Clostridium innocuum culture supernatant compared with uninoculated broth

Clostridium innocuum, an anaerobic Gram-positive gut bacterium, was isolated from the mouse intestine and grown anaerobically in modified brain heart infusion broth to early plateau phase. Its cell-free supernatant is compared with sterile broth handled the same way. Compounds lower in the culture were taken up or broken down by the bacterium, and compounds higher in the culture were released or produced.

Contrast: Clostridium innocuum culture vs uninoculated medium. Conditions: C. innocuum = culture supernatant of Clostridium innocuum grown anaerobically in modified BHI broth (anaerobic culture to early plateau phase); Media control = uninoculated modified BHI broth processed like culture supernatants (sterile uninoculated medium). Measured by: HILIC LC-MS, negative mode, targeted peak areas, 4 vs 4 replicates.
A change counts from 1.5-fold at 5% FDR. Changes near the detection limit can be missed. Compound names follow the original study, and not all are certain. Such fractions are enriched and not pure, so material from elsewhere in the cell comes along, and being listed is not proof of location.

Of 109 compounds tested, 30 were higher and 24 lower in “C. innocuum” than in “Media control”.

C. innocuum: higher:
Glutamine: 45×; N-Acetylserine: 34×; Glutathione: 29×; Dihydroorotic acid: 27×; N-Acetylcysteine: 23×; Thymine: 16×; Cysteine: 11×; N-Acetyltryptophan: 10×; N-Acetylleucine: 9.2×; Proline: 7.4×; Glucose 6-phosphate: 5×; Fumaric acid: 4.6×; Guanine: 4.4×; dCMP: 4.4×.
IMP: 2.9×; Galactose 1-phosphate: 2.4×; Glutamic acid: 2.2×; AMP: 2.2×; Aspartic acid: 2.1×; 3-Methyl-2-oxovaleric acid: 2×; Hypoxanthine: 1.9×; dTMP: 1.9×; N-Acetylmethionine: 1.8×; N-Acetylphenylalanine: 1.6×; Pyroglutamic acid: 1.6×; 3-Hydroxybutyric acid: 1.6×; Histidine: 1.5×; Ketoleucine: 1.5×.
Riboflavin: 1.5×; Valine: 1.5×.

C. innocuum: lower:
Inosine: 6500×; Uridine: 1900×; Adenosine: 810×; Guanosine: 550×; 4-Hydroxybenzaldehyde: 29×; Thymidine: 23×; Xanthosine: 23×; Pantothenic acid: 9.1×; Indoxyl sulfate: 4.6×; Cytidine: 2.8×; Xanthine: 2.8×; Maleamic acid: 2.4×; Orotic acid: 1.9×; Nicotinic acid: 1.9×; Uracil: 1.9×; Adenine: 1.9×; Phosphoethanolamine: 1.7×; Biotin: 1.7×; 12-Hydroxylauric acid: 1.6×; Deoxycytidine: 1.6×; Ribose: 1.6×; Asparagine: 1.6×; Azelaic acid: 1.5×.

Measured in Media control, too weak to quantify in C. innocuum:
Pterin: 4/4 replicates.

Inosine, uridine, adenosine and guanosine fall by hundreds- to thousands-fold, consistent with the bacterium consuming ribonucleosides as carbon and energy sources. Glutamine and several N-acetylated amino acids rise sharply.